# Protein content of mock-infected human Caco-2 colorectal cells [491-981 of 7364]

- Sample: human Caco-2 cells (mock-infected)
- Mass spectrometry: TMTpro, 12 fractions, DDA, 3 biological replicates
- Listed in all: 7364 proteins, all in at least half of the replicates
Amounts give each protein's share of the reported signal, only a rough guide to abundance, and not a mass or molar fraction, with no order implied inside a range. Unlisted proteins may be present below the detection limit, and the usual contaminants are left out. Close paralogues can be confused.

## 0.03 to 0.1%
gene_name,protein_name
ABCB1,ATP-dependent translocase ABCB1
ABCD3,ATP-binding cassette sub-family D member 3
ABCE1,ATP-binding cassette sub-family E member 1
ACADVL,"Very long-chain specific acyl-CoA dehydrogenase, mitochondrial"
ACIN1,Apoptotic chromatin condensation inducer in the nucleus
ACO1,Cytoplasmic aconitate hydratase
ACSL4,Long-chain-fatty-acid--CoA ligase 4
ACTL6A,Actin-like protein 6A
AFG3L2,Mitochondrial inner membrane m-AAA protease component AFG3L2
AGPS,"Alkyldihydroxyacetonephosphate synthase, peroxisomal"
AHSA1,Activator of 90 kDa heat shock protein ATPase homolog 1
AIFM1,"Apoptosis-inducing factor 1, mitochondrial"
AIMP1,Aminoacyl tRNA synthase complex-interacting multifunctional protein 1
ALDH2,"Aldehyde dehydrogenase, mitochondrial"
ALDH9A1,4-trimethylaminobutyraldehyde dehydrogenase
ANP32B,Acidic leucine-rich nuclear phosphoprotein 32 family member B
ANXA11,Annexin A11
ANXA7,Annexin A7
AP1B1,AP-1 complex subunit beta-1
AP1G1,AP-1 complex subunit gamma-1
AP2A1,AP-2 complex subunit alpha-1
APEX1,DNA repair nuclease/redox regulator APEX1
API5,Apoptosis inhibitor 5
APLP2,Amyloid beta precursor like protein 2
APOE,Apolipoprotein E
ARF1,ADP-ribosylation factor 1
ARPC4,Actin-related protein 2/3 complex subunit 4
ATL3,Atlastin-3
ATXN2L,Ataxin-2-like protein
BCAT1,"Branched-chain-amino-acid aminotransferase, cytosolic"
BIN1,Myc box-dependent-interacting protein 1
BSG,Basigin
BUB3,Mitotic checkpoint protein BUB3
CALU,Calumenin
CAPZB,F-actin-capping protein subunit beta
CBX1,Chromobox protein homolog 1
CBX3,Chromobox protein homolog 3
CCDC47,PAT complex subunit CCDC47
CD2AP,CD2-associated protein
CDC37,Hsp90 co-chaperone Cdc37
CDC5L,Cell division cycle 5-like protein
CDH1,Cadherin-1
CDK1,Cyclin-dependent kinase 1
CDV3,Protein CDV3 homolog
CES1,Liver carboxylesterase 1
CHORDC1,Cysteine and histidine-rich domain-containing protein 1
CLINT1,Clathrin interactor 1
CLUH,Clustered mitochondria protein homolog
CNP,"2',3'-cyclic-nucleotide 3'-phosphodiesterase"
COPS2,COP9 signalosome complex subunit 2
COPS4,COP9 signalosome complex subunit 4
COX4I1,"Cytochrome c oxidase subunit 4 isoform 1, mitochondrial"
COX5A,"Cytochrome c oxidase subunit 5A, mitochondrial"
CPNE1,Copine-1
CPNE3,Copine-3
CSNK2A2,Casein kinase II subunit alpha'
CYB5B,Cytochrome b5 type B
DBN1,Drebrin
DCXR,L-xylulose reductase
DDX18,ATP-dependent RNA helicase DDX18
DDX46,Probable ATP-dependent RNA helicase DDX46
DDX6,Probable ATP-dependent RNA helicase DDX6
DEK,Protein DEK
DIAPH1,Protein diaphanous homolog 1
DNAJC8,DnaJ homolog subfamily C member 8
DNMT1,DNA (cytosine-5)-methyltransferase 1
DPYSL2,Dihydropyrimidinase-related protein 2
DSG2,Desmoglein-2
DSTN,Destrin
EBNA1BP2,Probable rRNA-processing protein EBP2
EDF1,Endothelial differentiation-related factor 1
EGFR,Epidermal growth factor receptor
EIF1AX,"Eukaryotic translation initiation factor 1A, X-chromosomal"
EIF2S1,Eukaryotic translation initiation factor 2 subunit 1
EIF2S2,Eukaryotic translation initiation factor 2 subunit 2
EIF3D,Eukaryotic translation initiation factor 3 subunit D
EIF3H,Eukaryotic translation initiation factor 3 subunit H
EIF5,Eukaryotic translation initiation factor 5
EIF5B,Eukaryotic translation initiation factor 5B
ELAVL1,ELAV-like protein 1
EML4,Echinoderm microtubule-associated protein-like 4
EPCAM,Epithelial cell adhesion molecule
ERP29,Endoplasmic reticulum resident protein 29
ERP44,Endoplasmic reticulum resident protein 44
ETF1,Eukaryotic peptide chain release factor subunit 1
EWSR1,RNA-binding protein EWS
FARSB,Phenylalanine--tRNA ligase beta subunit
FDPS,Farnesyl pyrophosphate synthase
FSCN1,Fascin
FUBP3,Far upstream element-binding protein 3
GFM1,"Elongation factor G, mitochondrial"
GLOD4,Glyoxalase domain-containing protein 4
GOLGB1,Golgin subfamily B member 1
GOT1,"Aspartate aminotransferase, cytoplasmic"
GPD2,"Glycerol-3-phosphate dehydrogenase, mitochondrial"
GSR,"Glutathione reductase, mitochondrial"
GTPBP4,GTP-binding protein 4
H1-10,Histone H1.10
HCFC1,Host cell factor 1
HEXB,Beta-hexosaminidase subunit beta
HINT1,Adenosine 5'-monophosphoramidase HINT1
HK1,Hexokinase-1
HNRNPH1,Heterogeneous nuclear ribonucleoprotein H
HNRNPH3,Heterogeneous nuclear ribonucleoprotein H3
HNRNPUL1,Heterogeneous nuclear ribonucleoprotein U-like protein 1
HNRNPUL2,Heterogeneous nuclear ribonucleoprotein U-like protein 2
HP1BP3,Heterochromatin protein 1-binding protein 3
HSD17B12,Very-long-chain 3-oxoacyl-CoA reductase
HSDL2,Hydroxysteroid dehydrogenase-like protein 2
HTATIP2,Protein HTATIP2
HUWE1,E3 ubiquitin-protein ligase HUWE1
IDE,Insulin-degrading enzyme
IDH2,"Isocitrate dehydrogenase [NADP], mitochondrial"
IDI1,Isopentenyl-diphosphate Delta-isomerase 1
IGF2BP3,Insulin-like growth factor 2 mRNA-binding protein 3
IGF2R,Cation-independent mannose-6-phosphate receptor
IPO7,Importin-7
IQGAP2,Ras GTPase-activating-like protein IQGAP2
KIAA1217,Sickle tail protein homolog
KIF5B,Kinesin-1 heavy chain
KPNA2,Importin subunit alpha-1
LAD1,Ladinin-1
LAMA5,Laminin subunit alpha-5
LAMB1,Laminin subunit beta-1
LAMC1,Laminin subunit gamma-1
LARS1,"Leucine--tRNA ligase, cytoplasmic"
LCP1,Plastin-2
LGALS3,Galectin-3
LMO7,LIM domain only protein 7
LONP1,"Lon protease homolog, mitochondrial"
LTA4H,Leukotriene A-4 hydrolase
MACF1,"Microtubule-actin cross-linking factor 1, isoforms 1/2/3/4/5"
MARS1,"Methionine--tRNA ligase, cytoplasmic"
MAT2A,S-adenosylmethionine synthase isoform type-2
MCCC2,"Methylcrotonoyl-CoA carboxylase beta chain, mitochondrial"
MPP7,MAGUK p55 subfamily member 7
MSH2,DNA mismatch repair protein Msh2
MSH6,DNA mismatch repair protein Msh6
MTREX,Exosome RNA helicase MTR4
MYBBP1A,Myb-binding protein 1A
MYL12B,Myosin regulatory light chain 12B
MYO1C,Unconventional myosin-Ic
NARS1,"Asparagine--tRNA ligase, cytoplasmic"
NCAPD2,Condensin complex subunit 1
NME1,Nucleoside diphosphate kinase A
NNT,"NAD(P) transhydrogenase, mitochondrial"
NSFL1C,NSFL1 cofactor p47
NSUN2,RNA cytosine C(5)-methyltransferase NSUN2
NUP205,Nuclear pore complex protein Nup205
NUP98,Nuclear pore complex protein Nup98-Nup96
OSBP,Oxysterol-binding protein 1
PAFAH1B1,Platelet-activating factor acetylhydrolase IB subunit beta
PAK2,Serine/threonine-protein kinase PAK 2
PCBP1,Poly(rC)-binding protein 1
PCMT1,Protein-L-isoaspartate(D-aspartate) O-methyltransferase
PCYOX1,Prenylcysteine oxidase 1
PDCD11,Protein RRP5 homolog
PEBP1,Phosphatidylethanolamine-binding protein 1
PITRM1,"Presequence protease, mitochondrial"
PLIN3,Perilipin-3
PNN,Pinin
PODXL,Podocalyxin
PPM1G,Protein phosphatase 1G
PRDX4,Peroxiredoxin-4
PRDX5,"Peroxiredoxin-5, mitochondrial"
PRPF40A,Pre-mRNA-processing factor 40 homolog A
PSAP,Prosaposin
PSMA1,Proteasome subunit alpha type-1
PSMA2,Proteasome subunit alpha type-2
PSMA6,Proteasome subunit alpha type-6
PSMC1,26S proteasome regulatory subunit 4
PSMC5,26S proteasome regulatory subunit 8
PSMD12,26S proteasome non-ATPase regulatory subunit 12
PSMD4,26S proteasome non-ATPase regulatory subunit 4
PSMD6,26S proteasome non-ATPase regulatory subunit 6
PSME2,Proteasome activator complex subunit 2
PSPC1,Paraspeckle component 1
PUF60,Poly(U)-binding-splicing factor PUF60
PYGB,"Glycogen phosphorylase, brain form"
PYGL,"Glycogen phosphorylase, liver form"
QPRT,Nicotinate-nucleotide pyrophosphorylase [carboxylating]
RAB14,Ras-related protein Rab-14
RANBP1,Ran-specific GTPase-activating protein
RBM25,RNA-binding protein 25
RBMX,"RNA-binding motif protein, X chromosome"
RCC2,Protein RCC2
RCN1,Reticulocalbin-1
REEP5,Receptor expression-enhancing protein 5
RNH1,Ribonuclease inhibitor
RPL11,Large ribosomal subunit protein uL5
RPL13,Large ribosomal subunit protein eL13
RPL18A,Large ribosomal subunit protein eL20
RPL27,Large ribosomal subunit protein eL27
RPL27A,Large ribosomal subunit protein uL15
RPL31,Large ribosomal subunit protein eL31
RPL32,Large ribosomal subunit protein eL32
RPL35,Large ribosomal subunit protein uL29
RPL37,Large ribosomal subunit protein eL37
RPS10,Small ribosomal subunit protein eS10
RPS12,Small ribosomal subunit protein eS12
RPS15,Small ribosomal subunit protein uS19
RPS18,Small ribosomal subunit protein uS13
RPS27A,Ubiquitin-ribosomal protein eS31 fusion protein
RPS5,Small ribosomal subunit protein uS7
RRP12,RRP12-like protein
RTN4,Reticulon-4
RUVBL1,RuvB-like 1
S100A13,Protein S100-A13
SAE1,SUMO-activating enzyme subunit 1
SAFB,Scaffold attachment factor B1
SAMHD1,Deoxynucleoside triphosphate triphosphohydrolase SAMHD1
SARNP,SAP domain-containing ribonucleoprotein
SCP2,Sterol carrier protein 2
SEC31A,Protein transport protein Sec31A
SERBP1,SERPINE1 mRNA-binding protein 1
SF3A3,Splicing factor 3A subunit 3
SFN,14-3-3 protein sigma
SGPL1,Sphingosine-1-phosphate lyase 1
SLC25A5,ADP/ATP translocase 2
SMARCA5,SWI/SNF-related matrix-associated actin-dependent regulator of chromatin subfamily A member 5
SMC2,Structural maintenance of chromosomes protein 2
SMU1,WD40 repeat-containing protein SMU1
SNRPD2,Small nuclear ribonucleoprotein Sm D2
SNX2,Sorting nexin-2
SOD2,"Superoxide dismutase [Mn], mitochondrial"
SORD,Sorbitol dehydrogenase
SRP14,Signal recognition particle 14 kDa protein
SRP72,Signal recognition particle subunit SRP72
SRPRA,Signal recognition particle receptor subunit alpha
SRPRB,Signal recognition particle receptor subunit beta
SSBP1,"Single-stranded DNA-binding protein, mitochondrial"
STMN1,Stathmin
SUGT1,Protein SGT1 homolog
SUPT5H,Transcription elongation factor SPT5
TBCA,Tubulin-specific chaperone A
TMED10,Transmembrane emp24 domain-containing protein 10
TMPO,"Lamina-associated polypeptide 2, isoform alpha"
TNPO1,Transportin-1
TOMM34,Mitochondrial import receptor subunit TOM34
TOMM40,Mitochondrial import receptor subunit TOM40 homolog
TOP2B,DNA topoisomerase 2-beta
TPD52L2,Tumor protein D54
TPP2,Tripeptidyl-peptidase 2
TRA2B,Transformer-2 protein homolog beta
TUBB4B,Tubulin beta-4B chain
TUBB6,Tubulin beta-6 chain
TWF1,Twinfilin-1
UBA2,SUMO-activating enzyme subunit 2
UBE2V1,Ubiquitin-conjugating enzyme E2 variant 1
UMPS,Uridine 5'-monophosphate synthase
UQCRC2,"Cytochrome b-c1 complex subunit 2, mitochondrial"
USO1,General vesicular transport factor p115
VAPA,Vesicle-associated membrane protein-associated protein A
VDAC3,Non-selective voltage-gated ion channel VDAC3
YARS1,"Tyrosine--tRNA ligase, cytoplasmic"
YWHAB,14-3-3 protein beta/alpha
YWHAG,14-3-3 protein gamma

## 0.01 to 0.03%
gene,name
ABCF1,ATP-binding cassette sub-family F member 1
ACAD9,"Complex I assembly factor ACAD9, mitochondrial"
ACSL5,Long-chain-fatty-acid--CoA ligase 5
ACSS1,"Acetyl-coenzyme A synthetase 2-like, mitochondrial"
ACTL8,Actin-like protein 8
ADD1,Alpha-adducin
ADK,Adenosine kinase
ADSL,Adenylosuccinate lyase
ADSS2,Adenylosuccinate synthetase isozyme 2
AFDN,Afadin
AGR2,Anterior gradient protein 2 homolog
AIMP2,Aminoacyl tRNA synthase complex-interacting multifunctional protein 2
AK4,"Adenylate kinase 4, mitochondrial"
ALDH1A1,Aldehyde dehydrogenase 1A1
ALDH6A1,"Methylmalonate-semialdehyde/malonate-semialdehyde dehydrogenase [acylating], mitochondrial"
ANP32A,Acidic leucine-rich nuclear phosphoprotein 32 family member A
AP2B1,AP-2 complex subunit beta
AP3B1,AP-3 complex subunit beta-1
AP3D1,AP-3 complex subunit delta-1
APRT,Adenine phosphoribosyltransferase
ARFGAP1,ADP-ribosylation factor GTPase-activating protein 1
ARPC1B,Actin-related protein 2/3 complex subunit 1B
ARPC3,Actin-related protein 2/3 complex subunit 3
ASNS,Asparagine synthetase [glutamine-hydrolyzing]
ASPH,Aspartyl/asparaginyl beta-hydroxylase
ATP1B3,Sodium/potassium-transporting ATPase subunit beta-3
ATP5F1EP2,"ATP synthase subunit epsilon-like protein, mitochondrial"
ATP5PB,"ATP synthase peripheral stalk subunit b, mitochondrial"
ATP6V1C1,V-type proton ATPase subunit C 1
BAG6,Large proline-rich protein BAG6
BTF3,Transcription factor BTF3
BZW2,eIF5-mimic protein 1
CAPN2,Calpain-2 catalytic subunit
CAPN6,Calpain-6
CASK,Peripheral plasma membrane protein CASK
CAT,Catalase
CBR1,Carbonyl reductase [NADPH] 1
CBX5,Chromobox protein homolog 5
CCAR1,Cell division cycle and apoptosis regulator protein 1
CEBPZ,CCAAT/enhancer-binding protein zeta
CHERP,Calcium homeostasis endoplasmic reticulum protein
CLTA,Clathrin light chain A
CNN3,Calponin-3
CNOT1,CCR4-NOT transcription complex subunit 1
COMT,Catechol O-methyltransferase
CPSF6,Cleavage and polyadenylation specificity factor subunit 6
CPSF7,Cleavage and polyadenylation specificity factor subunit 7
CSTF3,Cleavage stimulation factor subunit 3
CTNNBL1,Beta-catenin-like protein 1
CTR9,RNA polymerase-associated protein CTR9 homolog
CTSA,Lysosomal protective protein
CUL1,Cullin-1
CYB5R3,NADH-cytochrome b5 reductase 3
CYCS,Cytochrome c
DBNL,Drebrin-like protein
DHCR24,Delta(24)-sterol reductase
DHCR7,7-dehydrocholesterol reductase
DKC1,H/ACA ribonucleoprotein complex subunit DKC1
DLG1,Disks large homolog 1
DNAJA2,DnaJ homolog subfamily A member 2
DNAJC7,DnaJ homolog subfamily C member 7
DOCK9,Dedicator of cytokinesis protein 9
DTYMK,Thymidylate kinase
EDC4,Enhancer of mRNA-decapping protein 4
EHHADH,Peroxisomal bifunctional enzyme
EIF2A,Eukaryotic translation initiation factor 2A
EIF3E,Eukaryotic translation initiation factor 3 subunit E
EIF3G,Eukaryotic translation initiation factor 3 subunit G
EIF3J,Eukaryotic translation initiation factor 3 subunit J
EIF3K,Eukaryotic translation initiation factor 3 subunit K
EIF4H,Eukaryotic translation initiation factor 4H
EPB41L2,Band 4.1-like protein 2
EPHX1,Epoxide hydrolase 1
ERBB2,Receptor tyrosine-protein kinase erbB-2
ERGIC1,Endoplasmic reticulum-Golgi intermediate compartment protein 1
ERO1A,ERO1-like protein alpha
FDFT1,Squalene synthase
FLOT1,Flotillin-1
FTSJ3,pre-rRNA 2'-O-ribose RNA methyltransferase FTSJ3
FUS,RNA-binding protein FUS
FXR1,RNA-binding protein FXR1
GORASP2,Golgi reassembly-stacking protein 2
GPT2,Alanine aminotransferase 2
GRB2,Growth factor receptor-bound protein 2
GSTO1,Glutathione S-transferase omega-1
HADH,"Hydroxyacyl-coenzyme A dehydrogenase, mitochondrial"
HDAC2,Histone deacetylase 2
HEATR1,HEAT repeat-containing protein 1
HM13,Signal peptide peptidase
HSD17B10,3-hydroxyacyl-CoA dehydrogenase type-2
IARS1,"Isoleucine--tRNA ligase, cytoplasmic"
IDH3A,"Isocitrate dehydrogenase [NAD] subunit alpha, mitochondrial"
IGF2BP2,Insulin-like growth factor 2 mRNA-binding protein 2
IPO9,Importin-9
ITGAV,Integrin alpha-V
ITGB4,Integrin beta-4
ITPR3,"Inositol 1,4,5-trisphosphate-gated calcium channel ITPR3"
KHDRBS1,"KH domain-containing, RNA-binding, signal transduction-associated protein 1"
LACTB2,Endoribonuclease LACTB2
LARP1,La-related protein 1
LMAN1,Protein ERGIC-53
LRRC47,Leucine-rich repeat-containing protein 47
MAGED2,Melanoma-associated antigen D2
MAGOH,Protein mago nashi homolog
MANF,Mesencephalic astrocyte-derived neurotrophic factor
MAPK1,Mitogen-activated protein kinase 1
MCTS1,Malignant T-cell-amplified sequence 1
MESD,LRP chaperone MESD
MGST3,"Glutathione S-transferase 3, mitochondrial"
MLEC,Malectin
MTCH2,Mitochondrial carrier homolog 2
MYDGF,Myeloid-derived growth factor
NAA15,"N-alpha-acetyltransferase 15, NatA auxiliary subunit"
NACA,Nascent polypeptide-associated complex subunit alpha
NAMPT,Nicotinamide phosphoribosyltransferase
NCBP1,Nuclear cap-binding protein subunit 1
NCKAP1,Nck-associated protein 1
NDUFS1,"NADH-ubiquinone oxidoreductase 75 kDa subunit, mitochondrial"
NIT2,Omega-amidase NIT2
NLN,"Neurolysin, mitochondrial"
NOC2L,Nucleolar complex protein 2 homolog
NOP58,Nucleolar protein 58
NSF,Vesicle-fusing ATPase
NUDT21,Cleavage and polyadenylation specificity factor subunit 5
NUP133,Nuclear pore complex protein Nup133
NUP214,Nuclear pore complex protein Nup214
OGDH,2-oxoglutarate dehydrogenase complex component E1
OPA1,"Dynamin-like GTPase OPA1, mitochondrial"
OTUB1,Ubiquitin thioesterase OTUB1
PAFAH1B3,Platelet-activating factor acetylhydrolase IB subunit alpha1
PCBD1,Pterin-4-alpha-carbinolamine dehydratase
PDHX,"Pyruvate dehydrogenase protein X component, mitochondrial"
PDLIM5,PDZ and LIM domain protein 5
PDS5A,Sister chromatid cohesion protein PDS5 homolog A
PDS5B,Sister chromatid cohesion protein PDS5 homolog B
PDXDC1,Pyridoxal-dependent decarboxylase domain-containing protein 1
PEPD,Xaa-Pro dipeptidase
PES1,Pescadillo homolog
PFKM,"ATP-dependent 6-phosphofructokinase, muscle type"
PGM1,Phosphoglucomutase-1
PGM3,Phosphoacetylglucosamine mutase
PKP3,Plakophilin-3
PLXNB2,Plexin-B2
POLR2B,DNA-directed RNA polymerase II subunit RPB2
PPA2,"Inorganic pyrophosphatase 2, mitochondrial"
PPID,Peptidyl-prolyl cis-trans isomerase D
PPME1,Protein phosphatase methylesterase 1
PPP5C,Serine/threonine-protein phosphatase 5
PREP,Prolyl endopeptidase
PRMT5,Protein arginine N-methyltransferase 5
PRRC2C,Protein PRRC2C
PSIP1,PC4 and SFRS1-interacting protein
PSMA4,Proteasome subunit alpha type-4
PSMB1,Proteasome subunit beta type-1
PSMB4,Proteasome subunit beta type-4
PSMB5,Proteasome subunit beta type-5
PSMD5,26S proteasome non-ATPase regulatory subunit 5
PSMD7,26S proteasome non-ATPase regulatory subunit 7
PSME3,Proteasome activator complex subunit 3
PTPN1,Tyrosine-protein phosphatase non-receptor type 1
PYCR1,"Pyrroline-5-carboxylate reductase 1, mitochondrial"
RAB18,Ras-related protein Rab-18
RAB1A,Ras-related protein Rab-1A
RAE1,mRNA export factor RAE1
RBM39,RNA-binding protein 39
RCC1,Regulator of chromosome condensation
REXO2,"Oligoribonuclease, mitochondrial"
RPL22,Large ribosomal subunit protein eL22
RPL29,Large ribosomal subunit protein eL29
RPS20,Small ribosomal subunit protein uS10
RPS23,Small ribosomal subunit protein uS12
RPS24,Small ribosomal subunit protein eS24
RPS26,Small ribosomal subunit protein eS26
RTRAF,"RNA transcription, translation and transport factor protein"
S100A11,Protein S100-A11
SART3,"Spliceosome associated factor 3, U4/U6 recycling protein"
SCARB2,Lysosome membrane protein 2
SEC23A,Protein transport protein Sec23A
SEC24A,Protein transport protein Sec24A
SEC24C,Protein transport protein Sec24C
SERPINB1,Leukocyte elastase inhibitor
SFXN1,Sideroflexin-1
SLC12A2,Solute carrier family 12 member 2
SLC25A1,"Tricarboxylate transport protein, mitochondrial"
SLC25A24,Mitochondrial adenyl nucleotide antiporter SLC25A24
SLIRP,"SRA stem-loop-interacting RNA-binding protein, mitochondrial"
SMCHD1,Structural maintenance of chromosomes flexible hinge domain-containing protein 1
SMS,Spermine synthase
SNRNP70,U1 small nuclear ribonucleoprotein 70 kDa
SNRPG,Small nuclear ribonucleoprotein G
SNW1,SNW domain-containing protein 1
SNX5,Sorting nexin-5
SPAG9,C-Jun-amino-terminal kinase-interacting protein 4
SPINT1,Kunitz-type protease inhibitor 1
SRSF7,Serine/arginine-rich splicing factor 7
SRSF9,Serine/arginine-rich splicing factor 9
STARD10,START domain-containing protein 10
STOML2,"Stomatin-like protein 2, mitochondrial"
SUCLA2,"Succinate--CoA ligase [ADP-forming] subunit beta, mitochondrial"
SUCLG2,"Succinate--CoA ligase [GDP-forming] subunit beta, mitochondrial"
SUPT6H,Transcription elongation factor SPT6
SYNE2,Nesprin-2
TARDBP,TAR DNA-binding protein 43
TBRG4,FAST kinase domain-containing protein 4
TCERG1,Transcription elongation regulator 1
TECR,Very-long-chain enoyl-CoA reductase
TFG,Protein TFG
THRAP3,Thyroid hormone receptor-associated protein 3
TIMM44,Mitochondrial import inner membrane translocase subunit TIM44
TMA7,Translation machinery-associated protein 7
TMOD3,Tropomodulin-3
TPM1,Tropomyosin alpha-1 chain
TPM3,Tropomyosin alpha-3 chain
TPM4,Tropomyosin alpha-4 chain
TRIM25,E3 ubiquitin/ISG15 ligase TRIM25
TRMT10C,tRNA methyltransferase 10 homolog C
TSN,Translin
TUBA4A,Tubulin alpha-4A chain
U2SURP,U2 snRNP-associated SURP motif-containing protein
UBAP2L,Ubiquitin-associated protein 2-like
UBE2M,NEDD8-conjugating enzyme Ubc12
UBE2N,Ubiquitin-conjugating enzyme E2 N
UFL1,E3 UFM1-protein ligase 1
UQCRB,Cytochrome b-c1 complex subunit 7
USP10,Ubiquitin carboxyl-terminal hydrolase 10
USP7,Ubiquitin carboxyl-terminal hydrolase 7
VAT1,Synaptic vesicle membrane protein VAT-1 homolog
WARS1,"Tryptophan--tRNA ligase, cytoplasmic"
XPNPEP1,Xaa-Pro aminopeptidase 1
XPO5,Exportin-5
XRN2,5'-3' exoribonuclease 2
YWHAH,14-3-3 protein eta
ZC3H15,Zinc finger CCCH domain-containing protein 15
ZFR,Zinc finger RNA-binding protein